Proteins co-purifying with YFP-tagged SWP73B from Arabidopsis thaliana seedlings

SWP73B is an Arabidopsis homologue of the BAF60 subunit of SWI/SNF chromatin remodelling complexes. Three-week-old plants expressing SWP73B-YFP in the swp73b mutant background were extracted and the fusion protein captured on GFP-Trap beads. The pull-downs were compared with those from wild-type plants expressing YFP alone.

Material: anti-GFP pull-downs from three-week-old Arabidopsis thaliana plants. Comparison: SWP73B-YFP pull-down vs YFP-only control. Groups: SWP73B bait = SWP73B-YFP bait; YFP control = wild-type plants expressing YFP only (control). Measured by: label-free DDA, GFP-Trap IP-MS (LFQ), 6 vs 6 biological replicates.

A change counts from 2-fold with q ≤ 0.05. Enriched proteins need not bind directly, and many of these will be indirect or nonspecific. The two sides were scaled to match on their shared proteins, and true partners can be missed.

Of 1526 proteins compared, 289 were enriched.

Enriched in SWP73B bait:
At5g14170, SWI/SNF complex component SNF12 homolog [Q9FMT4]: 25000x, 6/6 agree
SWI3C, SWI/SNF complex subunit SWI3C [Q9XI07]: 6700x, 3/3 agree
SWI3D, SWI/SNF complex subunit SWI3D [Q8VY05]: 4100x, 5/6 agree
BRM, ATP-dependent helicase BRM [Q6EVK6]: 2800x, 6/6 agree
ARP4, Actin-related protein 4 [Q84M92]: 1700x, 6/6 agree
SYD, Chromatin structure-remodeling complex protein SYD [F4IHS2]: 940x, 5/6 agree
SWI3A, SWI/SNF complex subunit SWI3A [Q8W475]: 760x, 6/6 agree
ARP7, Actin-related protein 7 [Q8L4Y5]: 650x, 6/6 agree
CHR12, Probable ATP-dependent DNA helicase CHR12 [F4J9M5]: 450x, 6/6 agree
LFR, Armadillo repeat-containing protein LFR [Q9LS90]: 430x, 5/6 agree
BSH, Chromatin structure-remodeling complex protein BSH [P93045]: 420x, 5/6 agree
At5g07970, Uncharacterized protein At5g07970 [AT5G07970]: 320x, 5/6 agree
SWI3B, SWI/SNF complex subunit SWI3B [Q84JG2]: 160x, 3/3 agree
At1g32730, Electron carrier/iron ion-binding protein [AT1G32730]: 130x, 5/6 agree
At1g58025, DNA-binding bromodomain-containing protein [AT1G58025]: 120x, 3/3 agree
AT5G55210.1: 100x, 6/6 agree
CHR23, Probable ATP-dependent DNA helicase CHR23 [F4K128]: 94x, 3/3 agree
At1g20670, Uncharacterized protein At1g20670 [AT1G20670]: 79x, 6/6 agree
AT4G17140.3: 35x, 3/3 agree
TIM8, Mitochondrial import inner membrane translocase subunit TIM8 [Q9XGY4]: 31x, 6/6 agree
At3g52100, RING/FYVE/PHD-type zinc finger family protein [AT3G52100]: 30x, 3/3 agree
PDH2, Pyruvate dehydrogenase E1 component subunit beta-1, mitochondrial [Q38799]: 21x, 6/6 agree
AT3G01890.1: 16x, 6/6 agree
accD, Acetyl-coenzyme A carboxylase carboxyl transferase subunit beta, chloroplastic [P56765]: 12x, 6/6 agree
At1g52360, Coatomer subunit beta'-2 [Q9C827]: 12x, 6/6 agree
RACK1A, Small ribosomal subunit protein RACK1z [O24456]: 11x, 6/6 agree
At4g22690, Putative cytochrome P450 protein [AT4G22690]: 10x, 6/6 agree
AT4G17140.2: 10x, 3/3 agree
ABCF1, ABC transporter F family member 1 [Q9FJH6]: 10x, 6/6 agree
CPEFG, Elongation factor G, chloroplastic [Q9SI75]: 9.8x, 6/6 agree
At3g62530, Uncharacterized protein At3g62530 [AT3G62530]: 9.2x, 6/6 agree
At1g50620, PHD-type domain-containing protein [AT1G50620]: 8.8x, 5/5 agree
FTSZ2-1, Cell division protein FtsZ homolog 2-1, chloroplastic [O82533]: 8.7x, 6/6 agree
RACK1B, Small ribosomal subunit protein RACK1y [Q9C4Z6]: 8.4x, 3/3 agree
RPN2, Dolichyl-diphosphooligosaccharide--protein glycosyltransferase subunit 2 [Q93Z16]: 8.3x, 6/6 agree
PHS1, Alpha-glucan phosphorylase 1 [Q9LIB2]: 7.8x, 6/6 agree
SVR3, Putative elongation factor TypA-like SVR3, chloroplastic [F4K410]: 7.6x, 6/6 agree
TIC110, Protein TIC110, chloroplastic [Q8LPR9]: 7.6x, 6/6 agree
OVA6, Proline--tRNA ligase, chloroplastic/mitochondrial [Q9FYR6]: 7.1x, 6/6 agree
NIR1, Ferredoxin--nitrite reductase, chloroplastic [Q39161]: 7x, 6/6 agree
At2g19940, Probable N-acetyl-gamma-glutamyl-phosphate reductase, chloroplastic [Q93Z70]: 6.9x, 6/6 agree
KAS1, 3-oxoacyl-[acyl-carrier-protein] synthase I, chloroplastic [P52410]: 6.8x, 6/6 agree
RD21A, Cysteine proteinase RD21A [P43297]: 6.6x, 6/6 agree
EMB86, Alanine--tRNA ligase, chloroplastic/mitochondrial [Q9FFC7]: 6.6x, 6/6 agree
CYS1, Cysteine proteinase inhibitor 1 [Q945Q1]: 6.5x, 6/6 agree
At3g59780, Rhodanese/Cell cycle control phosphatase superfamily protein [AT3G59780]: 6.5x, 6/6 agree
ASP2, Aspartate aminotransferase, cytoplasmic isozyme 1 [P46645]: 6.3x, 6/6 agree
AT1G74730.1: 6.2x, 6/6 agree
LACS4, Long chain acyl-CoA synthetase 4 [Q9T0A0]: 5.8x, 6/6 agree
GRF4, 14-3-3-like protein GF14 phi [P46077]: 5.7x, 6/6 agree
APT1, Adenine phosphoribosyltransferase 1, chloroplastic [P31166]: 5.6x, 6/6 agree
At5g08530, NADH dehydrogenase [ubiquinone] flavoprotein 1, mitochondrial [Q9FNN5]: 5.4x, 6/6 agree
At3g62120, Proline--tRNA ligase, cytoplasmic [Q9M1R2]: 5.4x, 6/6 agree
TUBA1, Tubulin alpha-1 chain [P11139]: 5.3x, 3/3 agree
At3g17020, AT3g17020/K14A17_14 [AT3G17020]: 5.2x, 3/3 agree
Y3IP1, Ycf3-interacting protein 1, chloroplastic [Q9LU01]: 5.2x, 2/2 agree
RPT6A/RPT6B, 26S proteasome regulatory subunit 8 homolog A [Q9C5U3]: 5.2x, 6/6 agree
STR10, Rhodanese-like domain-containing protein 10 [Q9SR92]: 5.2x, 6/6 agree
OST48, Dolichyl-diphosphooligosaccharide--protein glycosyltransferase 48 kDa subunit [Q944K2]: 5.1x, 6/6 agree
psaJ, Photosystem I reaction center subunit IX [P56769]: 5.1x, 6/6 agree
PGMP, Phosphoglucomutase, chloroplastic [Q9SCY0]: 5x, 6/6 agree
SEC31B, Protein transport protein SEC31 homolog B [Q8L611]: 4.9x, 6/6 agree
At5g22580, Stress-response A/B barrel domain-containing protein At5g22580 [Q9FK81]: 4.8x, 3/3 agree
At5g05010, Coatomer subunit delta [Q93Y22]: 4.7x, 6/6 agree
AT5G03880.1: 4.7x, 6/6 agree
THFS, Formate--tetrahydrofolate ligase [Q9SPK5]: 4.6x, 6/6 agree
At1g09620, Leucine--tRNA ligase, cytoplasmic [F4I116]: 4.5x, 6/6 agree
BOU, Mitochondrial carnitine/acylcarnitine carrier-like protein [Q93XM7]: 4.5x, 6/6 agree
TUBB7, Tubulin beta-7 chain [P29515]: 4.4x, 6/6 agree
AMY3, Alpha-amylase 3, chloroplastic [Q94A41]: 4.4x, 6/6 agree
SUS1, Sucrose synthase 1 [P49040]: 4.3x, 6/6 agree
At1g71500, Uncharacterized protein At1g71500 [AT1G71500]: 4.3x, 6/6 agree
At4g31490, Coatomer subunit beta-2 [Q9SV20]: 4.2x, 6/6 agree
ZEP, Zeaxanthin epoxidase, chloroplastic [Q9FGC7]: 4.2x, 6/6 agree
ndhH, NAD(P)H-quinone oxidoreductase subunit H, chloroplastic [P56753]: 4.2x, 6/6 agree
TUBB9, Tubulin beta-9 chain [P29517]: 4.2x, 6/6 agree
MS2, 5-methyltetrahydropteroyltriglutamate--homocysteine methyltransferase 2 [Q9SRV5]: 4.1x, 6/6 agree
CRD1, Magnesium-protoporphyrin IX monomethyl ester [oxidative] cyclase, chloroplastic [Q9M591]: 4.1x, 6/6 agree
At1g18060, Uncharacterized protein [AT1G18060]: 4x, 5/5 agree
GGP1, Gamma-glutamyl peptidase 1 [Q9M0A7]: 4x, 6/6 agree
APS1, ATP sulfurylase 1, chloroplastic [Q9LIK9]: 4x, 6/6 agree
CLPR3, ATP-dependent Clp protease proteolytic subunit-related protein 3, chloroplastic [Q8L770]: 3.9x, 6/6 agree
RPT4B, 26S proteasome regulatory subunit S10B homolog B [Q9MAK9]: 3.9x, 6/6 agree
RHD3, Protein ROOT HAIR DEFECTIVE 3 [P93042]: 3.9x, 6/6 agree
CAC2, Biotin carboxylase, chloroplastic [O04983]: 3.8x, 6/6 agree
AT2G34430.1: 3.8x, 6/6 agree
At1g52510, (thale cress) hypothetical protein [AT1G52510]: 3.8x, 6/6 agree
At3g58140, Phenylalanine--tRNA ligase, chloroplastic/mitochondrial [Q94K73]: 3.7x, 6/6 agree
ACR11, ACT domain-containing protein ACR11 [Q9FZ47]: 3.7x, 6/6 agree
CYP97B3, Cytochrome P450 97B3, chloroplastic [O23365]: 3.7x, 6/6 agree
At3g58610, Ketol-acid reductoisomerase, chloroplastic [Q05758]: 3.7x, 6/6 agree
RPP8, Disease resistance protein RPP8 [Q8W4J9]: 3.7x, 6/6 agree
PREP1, Presequence protease 1, chloroplastic/mitochondrial [Q9LJL3]: 3.7x, 5/6 agree
PDIL5-2, Protein disulfide-isomerase 5-2 [Q94F09]: 3.7x, 3/3 agree
At1g73110, Ribulose bisphosphate carboxylase/oxygenase activase, chloroplastic [AT1G73110]: 3.7x, 6/6 agree
RPS1, Small ribosomal subunit protein bS1c [Q93VC7]: 3.7x, 6/6 agree
OMT1, Flavone 3'-O-methyltransferase 1 [Q9FK25]: 3.6x, 6/6 agree
UXS5/UXS3/UXS6, UDP-glucuronic acid decarboxylase 5 [Q9SN95]: 3.6x, 3/3 agree
CAC3, Acetyl-coenzyme A carboxylase carboxyl transferase subunit alpha, chloroplastic [Q9LD43]: 3.6x, 6/6 agree
FFC, Signal recognition particle subunit SRP54, chloroplastic [P37107]: 3.6x, 6/6 agree
TUBB6, Tubulin beta-6 chain [P29514]: 3.6x, 6/6 agree
SAR1B/SAR1A, Small COPII coat GTPase SAR1B [Q01474]: 3.6x, 6/6 agree
ACT11, Actin-11 [P53496]: 3.5x, 6/6 agree
RACK1C, Small ribosomal subunit protein RACK1x [Q9LV28]: 3.5x, 6/6 agree
CYSC1, Bifunctional L-3-cyanoalanine synthase/cysteine synthase C1, mitochondrial [Q9S757]: 3.5x, 6/6 agree
RPN5A, 26S proteasome non-ATPase regulatory subunit 12 homolog A [Q9FIB6]: 3.5x, 6/6 agree
CCB1, Protein COFACTOR ASSEMBLY OF COMPLEX C SUBUNIT B CCB1, chloroplastic [Q9LSE4]: 3.5x, 6/6 agree
At1g22410, Phospho-2-dehydro-3-deoxyheptonate aldolase [AT1G22410]: 3.4x, 6/6 agree
PPOX1, Protoporphyrinogen oxidase 1, chloroplastic [P55826]: 3.4x, 6/6 agree
GSH2, Glutathione synthetase, chloroplastic [P46416]: 3.4x, 6/6 agree
AT5G19820.1: 3.3x, 6/6 agree
RHM1, Trifunctional UDP-glucose 4,6-dehydratase/UDP-4-keto-6-deoxy-D-glucose 3,5-epimerase/UDP-4-keto-L-rhamnose-reductase RHM1 [Q9SYM5]: 3.3x, 6/6 agree
ATPC, ATP synthase subunit gamma, mitochondrial [Q96250]: 3.3x, 6/6 agree
SHH2, Protein SAWADEE HOMEODOMAIN HOMOLOG 2 [Q8RWJ7]: 3.3x, 3/3 agree
DIM, Delta(24)-sterol reductase [Q39085]: 3.3x, 6/6 agree
At5g13450, ATP synthase subunit O, mitochondrial [Q96251]: 3.3x, 6/6 agree
SPP2, Probable sucrose-phosphatase 2 [Q9SJ66]: 3.3x, 6/6 agree
SBP2/SBP1, Selenium-binding protein 2 [Q93WN0]: 3.3x, 6/6 agree
PURA1, Transcription factor Pur-alpha 1 [Q9SKZ1]: 3.2x, 6/6 agree
YMF19, ATP synthase protein YMF19 [P93303]: 3.2x, 6/6 agree
RABB1C, Ras-related protein RABB1c [P92963]: 3.2x, 6/6 agree
GSTF8, Glutathione S-transferase F8, chloroplastic [Q96266]: 3.2x, 6/6 agree
PAT, Bifunctional aspartate aminotransferase and glutamate/aspartate-prephenate aminotransferase [Q9SIE1]: 3.2x, 6/6 agree
PGRL1A, PGR5-like protein 1A, chloroplastic [Q8H112]: 3.2x, 6/6 agree
CCT6A, T-complex protein 1 subunit zeta 1 [Q9M888]: 3.1x, 6/6 agree
CPX1, Coproporphyrinogen-III oxidase 1, chloroplastic [Q9LR75]: 3.1x, 6/6 agree
AT1G15140.1: 3.1x, 6/6 agree
At2g21390, Coatomer subunit alpha-2 [Q9SJT9]: 3.1x, 6/6 agree
PUMP1, Mitochondrial uncoupling protein 1 [O81845]: 3.1x, 6/6 agree
At4g34450, Coatomer subunit gamma [Q0WW26]: 3.1x, 6/6 agree
HINT1, Adenylylsulfatase HINT1 [Q8GUN2]: 3.1x, 3/3 agree
HCF164, Thioredoxin-like protein HCF164, chloroplastic [O23166]: 3x, 6/6 agree
TKL-1, Transketolase-1, chloroplastic [Q8RWV0]: 3x, 6/6 agree
KPNB1, Importin subunit beta-1 [Q9FJD4]: 3x, 6/6 agree
NSF, Vesicle-fusing ATPase [Q9M0Y8]: 3x, 3/3 agree
CLPD, Chaperone protein ClpD, chloroplastic [P42762]: 3x, 6/6 agree
AKR2A, Ankyrin repeat domain-containing protein 2A [Q9SAR5]: 3x, 5/6 agree
PAP3, Probable plastid-lipid-associated protein 3, chloroplastic [O82291]: 3x, 6/6 agree
At5g38660, Uncharacterized protein At5g38660 [AT5G38660]: 3x, 6/6 agree
HSP90-5, Heat shock protein 90-5, chloroplastic [Q9SIF2]: 2.9x, 6/6 agree
PED1, 3-ketoacyl-CoA thiolase 2, peroxisomal [Q56WD9]: 2.9x, 6/6 agree
APS2, ATP sulfurylase 2 [Q43870]: 2.9x, 6/6 agree
HSP90-7, Endoplasmin homolog [Q9STX5]: 2.9x, 6/6 agree
At1g70730, Probable phosphoglucomutase, cytoplasmic 2 [Q9SGC1]: 2.9x, 6/6 agree
PHOT1, Phototropin-1 [O48963]: 2.9x, 6/6 agree
At5g59250, D-xylose-proton symporter-like 3, chloroplastic [Q0WWW9]: 2.9x, 6/6 agree
SMT1, Cycloartenol-C-24-methyltransferase [Q9LM02]: 2.9x, 6/6 agree
NCL, Sodium/calcium exchanger NCL [Q8L636]: 2.9x, 6/6 agree
GRXC2, Glutaredoxin-C2 [Q9FNE2]: 2.8x, 6/6 agree
CLPC2, Chaperone protein ClpC2, chloroplastic [Q9SXJ7]: 2.8x, 6/6 agree
RABH1B, Ras-related protein RABH1b [O80501]: 2.8x, 6/6 agree
HSP90-6, Heat shock protein 90-6, mitochondrial [F4JFN3]: 2.8x, 6/6 agree
PGM1, 2,3-bisphosphoglycerate-independent phosphoglycerate mutase 1 [O04499]: 2.8x, 6/6 agree
psbE, Cytochrome b559 subunit alpha [P56779]: 2.8x, 6/6 agree
PFP-ALPHA1, Pyrophosphate--fructose 6-phosphate 1-phosphotransferase subunit alpha 1 [Q9SYP2]: 2.8x, 6/6 agree
CYP83A1, Cytochrome P450 83A1 [P48421]: 2.8x, 6/6 agree
PMM, Phosphomannomutase [O80840]: 2.8x, 3/3 agree
CCT7, T-complex protein 1 subunit eta [Q9SF16]: 2.8x, 6/6 agree
SECA1, Protein translocase subunit SECA1, chloroplastic [Q9SYI0]: 2.7x, 3/3 agree
At4g39150, AT4g39150/T22F8_50 [AT4G39150]: 2.7x, 6/6 agree
PGD1, 6-phosphogluconate dehydrogenase, decarboxylating 1, chloroplastic [Q9SH69]: 2.7x, 6/6 agree
HCF244, Protein HIGH CHLOROPHYLL FLUORESCENCE PHENOTYPE 244, chloroplastic [O65502]: 2.7x, 6/6 agree
MDAR5, Monodehydroascorbate reductase, chloroplastic/mitochondrial [P92947]: 2.7x, 6/6 agree
EGY2, Probable zinc metalloprotease EGY2, chloroplastic [Q9FFK3]: 2.7x, 6/6 agree
TMN8/TMN9, Transmembrane 9 superfamily member 8 [F4KIB2]: 2.7x, 6/6 agree
PP2AA1, Serine/threonine-protein phosphatase 2A 65 kDa regulatory subunit A alpha isoform [Q38845]: 2.7x, 6/6 agree
CYP74A, Allene oxide synthase, chloroplastic [Q96242]: 2.7x, 6/6 agree
PNSB1, Photosynthetic NDH subunit of subcomplex B 1, chloroplastic [Q9S9N6]: 2.7x, 6/6 agree
GAPA1, Glyceraldehyde-3-phosphate dehydrogenase GAPA1, chloroplastic [P25856]: 2.7x, 6/6 agree
VIP1/VIP2, Inositol hexakisphosphate and diphosphoinositol-pentakisphosphate kinase VIP1 [F4J8C6]: 2.7x, 2/2 agree
OASB, Cysteine synthase, chloroplastic/chromoplastic [P47999]: 2.7x, 6/6 agree
MPT3, Mitochondrial phosphate carrier protein 3, mitochondrial [Q9FMU6]: 2.7x, 6/6 agree
RPN6, 26S proteasome non-ATPase regulatory subunit 11 homolog [Q9LP45]: 2.6x, 5/6 agree
RPT5A/RPT5B, 26S proteasome regulatory subunit 6A homolog A [Q9SEI2]: 2.6x, 6/6 agree
At5g36230, ARM repeat superfamily protein [AT5G36230]: 2.6x, 6/6 agree
DHS2, Phospho-2-dehydro-3-deoxyheptonate aldolase 2, chloroplastic [Q00218]: 2.6x, 6/6 agree
CHLM, Magnesium protoporphyrin IX methyltransferase, chloroplastic [Q9SW18]: 2.6x, 6/6 agree
CCT2, T-complex protein 1 subunit beta [Q940P8]: 2.6x, 6/6 agree
CHLG, Chlorophyll synthase, chloroplastic [Q38833]: 2.6x, 6/6 agree
CCT3, T-complex protein 1 subunit gamma [Q84WV1]: 2.6x, 5/6 agree
GSTF7, Glutathione S-transferase F7 [Q9SRY5]: 2.6x, 6/6 agree
THI1, Thiamine thiazole synthase, chloroplastic [Q38814]: 2.6x, 6/6 agree
VHA-D, V-type proton ATPase subunit D [Q9XGM1]: 2.6x, 6/6 agree
RER4, Protein RETICULATA-RELATED 4, chloroplastic [Q94CJ5]: 2.6x, 6/6 agree
ABCI6, ABC transporter I family member 6, chloroplastic [Q9CAF5]: 2.6x, 6/6 agree
PSAH2/PSAH1, Photosystem I reaction center subunit VI-2, chloroplastic [Q9SUI6]: 2.6x, 3/3 agree
RPL10, Large ribosomal subunit protein uL10c [Q9FY50]: 2.6x, 6/6 agree
CCD1, Carotenoid 9,10(9',10')-cleavage dioxygenase 1 [O65572]: 2.6x, 6/6 agree
GLYR1, Glyoxylate/succinic semialdehyde reductase 1 [Q9LSV0]: 2.5x, 5/6 agree
ASP5, Aspartate aminotransferase, chloroplastic [P46248]: 2.5x, 6/6 agree
CYS6, Cysteine proteinase inhibitor 6 [Q8H0X6]: 2.5x, 4/5 agree
PORB, Protochlorophyllide reductase B, chloroplastic [P21218]: 2.5x, 6/6 agree
At2g21960, Expressed protein [AT2G21960]: 2.5x, 6/6 agree
GAPA2, Glyceraldehyde-3-phosphate dehydrogenase GAPA2, chloroplastic [Q9LPW0]: 2.5x, 6/6 agree
petC, Cytochrome b6-f complex iron-sulfur subunit, chloroplastic [Q9ZR03]: 2.5x, 6/6 agree
METK3, S-adenosylmethionine synthase 3 [Q9SJL8]: 2.5x, 6/6 agree
ABCE2, ABC transporter E family member 2 [Q8LPJ4]: 2.5x, 6/6 agree
SHM4, Serine hydroxymethyltransferase 4 [O23254]: 2.5x, 6/6 agree
PGDH1, D-3-phosphoglycerate dehydrogenase 1, chloroplastic [O49485]: 2.5x, 5/6 agree
RCA, Ribulose bisphosphate carboxylase/oxygenase activase, chloroplastic [P10896]: 2.4x, 6/6 agree
CCT5, T-complex protein 1 subunit epsilon [O04450]: 2.4x, 6/6 agree
CLPC1, Chaperone protein ClpC1, chloroplastic [Q9FI56]: 2.4x, 6/6 agree
petB, Cytochrome b6 [P56773]: 2.4x, 6/6 agree
AT5G19780.1: 2.4x, 6/6 agree
GRF8, 14-3-3-like protein G-BOX factor 14 kappa [P48348]: 2.4x, 6/6 agree
GLN1-2, Glutamine synthetase cytosolic isozyme 1-2 [Q8LCE1]: 2.4x, 5/6 agree
MPPbeta, Probable mitochondrial-processing peptidase subunit beta, mitochondrial [Q42290]: 2.4x, 6/6 agree
MPPalpha1, Probable mitochondrial-processing peptidase subunit alpha-1, mitochondrial [Q9ZU25]: 2.4x, 6/6 agree
CLH1, Chlorophyllase-1 [O22527]: 2.4x, 5/5 agree
CHLP, Geranylgeranyl diphosphate reductase, chloroplastic [Q9CA67]: 2.4x, 6/6 agree
PGK3, Phosphoglycerate kinase 3, cytosolic [Q9SAJ4]: 2.4x, 6/6 agree
At3g12345, (thale cress) hypothetical protein [AT3G12345]: 2.4x, 3/3 agree
TUBA6, Tubulin alpha-6 chain [P29511]: 2.4x, 6/6 agree
At4g13780, Methionine--tRNA ligase, cytoplasmic [Q9SVN5]: 2.4x, 3/3 agree
ABC1K1, Protein ACTIVITY OF BC1 COMPLEX KINASE 1, chloroplastic [Q8RWG1]: 2.4x, 3/3 agree
At1g23190, Probable phosphoglucomutase, cytoplasmic 1 [O49299]: 2.4x, 6/6 agree
At2g28430, At2g28430/T1B3.5 [AT2G28430]: 2.3x, 6/6 agree
AT5G62700.1: 2.3x, 6/6 agree
APA1, Aspartic proteinase A1 [O65390]: 2.3x, 6/6 agree
AT3G28300.1: 2.3x, 6/6 agree
LHCB3, Chlorophyll a-b binding protein 3, chloroplastic [Q9S7M0]: 2.3x, 6/6 agree
RPN3A, 26S proteasome non-ATPase regulatory subunit 3 homolog A [Q9LNU4]: 2.3x, 6/6 agree
GSA1/GSA2, Glutamate-1-semialdehyde 2,1-aminomutase 1, chloroplastic [P42799]: 2.3x, 6/6 agree
CYP73A5, Trans-cinnamate 4-monooxygenase [P92994]: 2.3x, 6/6 agree
RTNLB3, Reticulon-like protein B3 [Q9SH59]: 2.3x, 6/6 agree
RABA1F, Ras-related protein RABA1f [Q9FJH0]: 2.3x, 3/3 agree
TIF3F1, Eukaryotic translation initiation factor 3 subunit F [O04202]: 2.3x, 6/6 agree
ABCG36/ABCG35, ABC transporter G family member 36 [Q9XIE2]: 2.3x, 6/6 agree
LHCA3, Photosystem I chlorophyll a/b-binding protein 3-1, chloroplastic [Q9SY97]: 2.3x, 6/6 agree
LOX2, Lipoxygenase 2, chloroplastic [P38418]: 2.3x, 6/6 agree
GAPB, Glyceraldehyde-3-phosphate dehydrogenase GAPB, chloroplastic [P25857]: 2.3x, 6/6 agree
At4g30010, AT4g30010/F6G3_40 [AT4G30010]: 2.3x, 6/6 agree
TSA1, TSK-associating protein 1 [F4ICX9]: 2.3x, 3/3 agree
CYC1-2, Cytochrome c1 2, heme protein, mitochondrial [Q9FKS5]: 2.3x, 6/6 agree
atpA, ATP synthase subunit alpha, chloroplastic [P56757]: 2.3x, 6/6 agree
FTSH5, ATP-dependent zinc metalloprotease FTSH 5, chloroplastic [Q9FH02]: 2.3x, 6/6 agree
FTSH1, ATP-dependent zinc metalloprotease FTSH 1, chloroplastic [Q39102]: 2.3x, 6/6 agree
At1g64710, Alcohol dehydrogenase-like 4 [Q8VZ49]: 2.2x, 6/6 agree
CCT1, T-complex protein 1 subunit alpha [P28769]: 2.2x, 6/6 agree
CLPB3, Chaperone protein ClpB3, chloroplastic [Q9LF37]: 2.2x, 6/6 agree
RABC1, Ras-related protein RABC1 [O23657]: 2.2x, 6/6 agree
TIC62, Protein TIC 62, chloroplastic [Q8H0U5]: 2.2x, 6/6 agree
GSTL3, Glutathione S-transferase L3 [Q9LZ06]: 2.2x, 6/6 agree
At1g55450, S-adenosyl-L-methionine-dependent methyltransferases superfamily protein [AT1G55450]: 2.2x, 6/6 agree
PAP1, Probable plastid-lipid-associated protein 1, chloroplastic [O81439]: 2.2x, 6/6 agree
PSAK, Photosystem I reaction center subunit psaK, chloroplastic [Q9SUI5]: 2.2x, 6/6 agree
RABG3F/RABG3C/RABG3D/…, Ras-related protein RABG3f [Q9LS94]: 2.2x, 6/6 agree
RABD2B, Ras-related protein RABD2b [Q9FPJ4]: 2.2x, 6/6 agree
VTE3, 2-methyl-6-phytyl-1,4-hydroquinone methyltransferase, chloroplastic [Q9LY74]: 2.2x, 6/6 agree
LHCA4, Chlorophyll a-b binding protein 4, chloroplastic [P27521]: 2.2x, 6/6 agree
clpP1, Chloroplastic ATP-dependent Clp protease proteolytic subunit 1 [P56772]: 2.2x, 6/6 agree
KLCR1, Protein KINESIN LIGHT CHAIN-RELATED 1 [O81629]: 2.2x, 6/6 agree
OEP163, Outer envelope pore protein 16-3, chloroplastic/mitochondrial [O48528]: 2.1x, 3/3 agree
RABA1C/RABA1D/RABA1G, Ras-related protein RABA1c [Q9FK68]: 2.1x, 3/3 agree
PAT1, Anthranilate phosphoribosyltransferase, chloroplastic [Q02166]: 2.1x, 6/6 agree
LHCA2, Photosystem I chlorophyll a/b-binding protein 2, chloroplastic [Q9SYW8]: 2.1x, 6/6 agree
TUFA, Elongation factor Tu, chloroplastic [P17745]: 2.1x, 6/6 agree
TIR, Toll/interleukin-1 receptor-like protein [Q9SSN3]: 2.1x, 3/3 agree
FDH, 3-ketoacyl-CoA synthase 10 [Q570B4]: 2.1x, 6/6 agree
ACR12, ACT domain-containing protein ACR12 [Q9LZ23]: 2.1x, 6/6 agree
atpE, ATP synthase epsilon chain, chloroplastic [P09468]: 2.1x, 6/6 agree
RPN12A, 26S proteasome non-ATPase regulatory subunit 8 homolog A [Q9SGW3]: 2.1x, 6/6 agree
GYRBM/GYRBC, DNA gyrase subunit B, mitochondrial [Q94BZ7]: 2.1x, 3/3 agree
PHS2, Alpha-glucan phosphorylase 2, cytosolic [Q9SD76]: 2.1x, 6/6 agree
WAK2, Wall-associated receptor kinase 2 [Q9LMP1]: 2.1x, 3/3 agree
ndhM, NAD(P)H-quinone oxidoreductase subunit M, chloroplastic [Q2V2S7]: 2.1x, 5/6 agree
CPN60B1, Chaperonin 60 subunit beta 1, chloroplastic [P21240]: 2.1x, 6/6 agree
DTC, Mitochondrial dicarboxylate/tricarboxylate transporter DTC [Q9C5M0]: 2.1x, 6/6 agree
SDH, Sorbitol dehydrogenase [Q9FJ95]: 2.1x, 6/6 agree
P5CSA, Delta-1-pyrroline-5-carboxylate synthase A [P54887]: 2x, 6/6 agree
KIN14A, Kinesin-like protein KIN-14A [Q9LX99]: 2x, 3/3 agree
FTSH8, ATP-dependent zinc metalloprotease FTSH 8, chloroplastic [Q8W585]: 2x, 6/6 agree
ATPC1, ATP synthase gamma chain 1, chloroplastic [Q01908]: 2x, 6/6 agree
RPT3, 26S proteasome regulatory subunit 6B homolog [Q9SEI4]: 2x, 6/6 agree
RPT1A, 26S proteasome regulatory subunit 7 homolog A [Q9SSB5]: 2x, 6/6 agree
REC1, Protein REDUCED CHLOROPLAST COVERAGE 1 [F4HS99]: 2x, 6/6 agree
DIT2-1, Dicarboxylate transporter 2.1, chloroplastic [Q9FMF7]: 2x, 6/6 agree
GRF2, 14-3-3-like protein GF14 omega [Q01525]: 2x, 6/6 agree
LACS9, Long chain acyl-CoA synthetase 9, chloroplastic [Q9CAP8]: 2x, 6/6 agree
SHM1, Serine hydroxymethyltransferase 1, mitochondrial [Q9SZJ5]: 2x, 6/6 agree
NIFS1, Cysteine desulfurase, mitochondrial [O49543]: 2x, 6/6 agree

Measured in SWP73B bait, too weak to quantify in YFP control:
At4g22320, Golgin family A protein [AT4G22320]: 6/6 replicates
At3g03460, Mediator of RNA polymerase II transcription subunit-like protein [AT3G03460]: 6/6 replicates
PP2AA2, Serine/threonine-protein phosphatase 2A 65 kDa regulatory subunit A beta isoform [Q38950]: 6/6 replicates
FZL, Probable transmembrane GTPase FZO-like, chloroplastic [Q1KPV0]: 6/6 replicates
GIF3, GRF1-interacting factor 3 [Q93VH6]: 5/6 replicates
LRR-RLK, Probable leucine-rich repeat receptor-like serine/threonine-protein kinase At3g14840 [C0LGN2]: 6/6 replicates
RABB1B, Ras-related protein RABB1b [Q38922]: 6/6 replicates
HAT, Zinc finger BED domain-containing protein DAYSLEEPER [Q9M2N5]: 6/6 replicates

SWP73B co-purifies with subunits of several SWI/SNF classes. These include all four ATPases (BRM, SYD, and MINU1 and MINU2, listed as CHR12 and CHR23), the four SWI3 paralogues, the SNF5 homologue BSH, LFR, ARP4, ARP7 and bromodomain-containing proteins. Chloroplast and metabolic proteins enriched only a few-fold lower down are likely background.